== Polar metabolites in hepatic portal vein serum of healthy chow-fed cynomolgus macaques (negative-ion targeted LC-MS/MS) ==

Serum was prepared from hepatic portal vein blood, which carries material absorbed from the gut to the liver, in aged male cynomolgus macaques kept on chow and free of diabetes. Metabolites were measured by targeted multiple-reaction-monitoring LC-MS/MS in negative ion mode.

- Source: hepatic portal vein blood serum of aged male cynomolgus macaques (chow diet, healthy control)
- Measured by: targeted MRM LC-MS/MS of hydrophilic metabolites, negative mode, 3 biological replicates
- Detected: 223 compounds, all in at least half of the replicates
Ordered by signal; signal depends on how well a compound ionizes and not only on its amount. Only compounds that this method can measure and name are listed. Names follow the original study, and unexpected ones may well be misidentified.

1. Phenylacetylglutamine
2. LPE P-18:2
3. LPE 18:0 or LPE P-18:0
4. Inosine or Hypoxanthine arabinoside
5. LPE 16:0 or LPE P-16:0
6. Glycochenodeoxycholic acid
7. LPE 18:1
8. LPE P-20:4
9. Azelaic acid
10. Hippuric acid
11. Taurine
12. LPE P-20:3
13. LPE P-22:6
14. Malonic acid
15. 3-Hydroxybutyric acid
16. Methylmalonic acid
17. Linoleic acid
18. Hydrocinnamic acid
19. Guanosine
20. Palmitic acid
21. Citrulline
22. Arginine
23. Undecanedioic acid
24. N-Acetylornithine
25. 5,6-Dimethylbenzimidazole
26. Erythronolactone
27. LPE P-20:5
28. Xanthine
29. 2-Hydroxybutyric acid
30. LPE P-22:5
31. Hypoxanthine
32. 12-Ketolithocholic acid or 7-Ketolithocholic acid
33. Glutamine
34. Orthocholic acid
35. Phosphoenolpyruvic acid
36. 3-Hydroxyisovaleric acid
37. TXB2
38. Indoleacetaldehyde
39. Pantothenic acid
40. Caffeic acid
41. LPE P-22:4
42. 2-Hydroxypalmitic acid
43. Glycodeoxycholic acid
44. Pseudouridine
45. Arachidic acid
46. N-Acetyl-beta-alanine
47. Indolepropionic acid
48. Glucose
49. LPE P-20:2
50. LPE P-16:1
51. Palmitoleic acid
52. LPE P-18:3
53. Pimelic acid
54. 2-Formamidobenzoic acid
55. N-Oleoyl serine
56. Creatine
57. Allantoin
58. LPA 16:0
59. 5-Hydroxyhexanoic acid
60. Threonine or Homoserine
61. Lactulose or Maltose or Lactose
62. 3-(3-Hydroxyphenyl)-3-hydroxypropanoic acid
63. 12-HETE
64. Lactic acid
65. Lauric acid
66. Kynurenine
67. Adipic acid
68. Methyl glutaric acid
69. N-Acetylleucine
70. 4-Hydroxybenzoic acid
71. Suberic acid
72. Propionylglycine
73. Tyrosol
74. Hexadecanedioic acid
75. N-Lactoyl-phenylalanine
76. N-Formylkynurenine
77. Cysteine
78. Taurodeoxycholic acid
79. Methylsuccinic acid or Ethylmalonic acid or Glutaric acid
80. Indoleacrylic acid
81. EPA
82. LPA 18:0
83. Ricinoleic acid
84. Serine
85. 13-HODE
86. 5-Methoxytryptophol
87. Asparagine
88. Kynurenic acid
89. 9,10-DiHOME or 12,13-DiHOME
90. gamma-Glutamylleucine
91. Prostaglandin E2
92. Deoxyribose 1-phosphate
93. Catechol
94. S-Sulfocysteine
95. Tetradecanedioic acid
96. Ellagic acid
97. 4-Hydroxybenzyl alcohol
98. Dioxindole
99. N-Amidinoaspartic acid
100. Benzylsuccinic acid
101. Fucose or Rhamnose
102. 2,4-Hexadienoic acid
103. Isoleucine
104. Mandelic acid
105. Dihomo-gamma-linolenic acid
106. 3-Methylcrotonylglycine
107. Tryptamine
108. Biotin
109. N-Acetylasparagine — seen in 2 of 3
110. Glucuronic acid
111. 3-(4-Hydroxyphenyl)propionic acid or 3-(3-Hydroxyphenyl)propionic acid
112. N-Acetylglycine
113. Imidazoleacetic acid
114. 9-HpODE
115. 4-Methylcatechol
116. 3,4-Dihydroxyphenylglycol
117. Aminomalonic acid
118. 4-Pyridoxic acid
119. N-Acetylthreonine
120. Taurocholic acid — seen in 2 of 3
121. Glycerol 3-phosphate
122. LPE 14:0
123. Levoglucosan
124. Hexanoylglycine
125. 16-Hydroxyhexadecanoic acid
126. Isovalerylglycine
127. cis-9,10-Epoxystearic acid
128. 8,15-DiHETE
129. Riboflavin
130. 4-Hydroxyhippuric acid
131. myo-Inositol or Mannose
132. 6beta-Hydroxytestosterone
133. 2-Hydroxy-3,5-dinitrobenzoic acid
134. Cystine
135. 2,4-Dihydroxybenzoic acid or 2,5-Dihydroxybenzoic acid
136. 1-Naphthaleneacetic acid
137. 4-Hydroxy-2-oxoglutaric acid
138. 9,10-EpOME or 12,13-EpOME
139. Eicosatrienoic acid
140. Phenyllactic acid
141. 11,12-EET
142. Salicyluric acid
143. Xanthosine
144. Ureidoisobutyric acid
145. 2',4'-Dihydroxyacetophenone or Methylparaben
146. 3-Ureidopropionic acid
147. Propylparaben
148. 2-Methylguanosine
149. Terephthalic acid
150. Fumaric acid
151. Galactitol
152. Glycyl-phenylacrylic acid
153. 4-Hydroxybenzaldehyde
154. Dihydroorotic acid
155. Octadecanamide
156. FA 20:2
157. Pyroglutamic acid
158. 2-Hydroxyisocaproic acid
159. Pyrrole-2-carboxylic acid
160. Alpha-Muricholic acid
161. cAMP
162. N-Acetylvaline
163. Indole-3-carbinol
164. Uric acid
165. Estrone sulfate
166. 2-Methoxybenzoic acid
167. Cortisol 21-acetate
168. Sorbitol
169. 2-Oxoglutaric acid
170. LPG 18:1
171. 5-Methyluridine
172. N2,N2-Dimethylguanosine
173. O-Acetylserine
174. FA 22:6 or DHA
175. Dethiobiotin
176. S-Adenosylhomocysteine
177. Cinnamic acid
178. FA 18:2
179. Glyceraldehyde 3-phosphate
180. UMP
181. 3-Hydroxypalmitic acid
182. 13-OxoODE
183. Methanesulfonic acid
184. N-Acetylmethionine
185. Thyroxine
186. Sedoheptulose 7-phosphate
187. Oxaloacetic acid
188. 4-Hydroxyglutamic acid
189. N-Acetylglucosamine 1-phosphate
190. Argininosuccinic acid
191. Guanine
192. PGF2alpha
193. Phosphoserine
194. 6-Keto-prostaglandin E1
195. Asp-Phe
196. Citramalic acid
197. Homovanillic acid
198. Guanidinoethyl sulfonate
199. 3-Hydroxyanthranilic acid
200. Alpha-Linolenic acid or Gamma-Linolenic acid
201. Hypotaurine
202. dGMP — seen in 2 of 3
203. Hydantoin-5-propionic acid
204. Arabitol
205. Malic acid
206. Succinylsulfathiazole
207. Phenylacetylglycine or N-(2-Methylbenzoyl)glycine
208. UTP
209. 13-HOTrE
210. 9-OxoODE
211. 18-HETE or 17-HETE
212. 23-Deoxydeoxycholic acid
213. N-Linoleoyl glycine
214. Capric acid
215. 3-Hydroxypropionic acid
216. TXB3
217. D-Alanyl-D-alanine
218. Enterodiol
219. 14-HDHA
220. Elaidic acid
221. 5-HETE or 9-HETE
222. 5-HEPE
223. Chenodeoxycholic acid — seen in 2 of 3

Phenylacetylglutamine leads the list, followed by lysophosphatidylethanolamines, inosine and glycochenodeoxycholic acid. Bile acids and gut-microbial metabolites such as hippuric acid are expected in blood that drains the intestine.